family with sequence similarity 49, member A (FAM49A) in Sus scrofa

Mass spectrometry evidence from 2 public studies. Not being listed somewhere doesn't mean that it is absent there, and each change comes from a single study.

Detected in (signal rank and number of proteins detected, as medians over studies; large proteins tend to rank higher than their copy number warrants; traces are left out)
duodenum	#1400 of 3500 (1 study)
right ventricle	#3400 of 5000 (1 study)
left ventricle	#3400 of 5000 (1 study)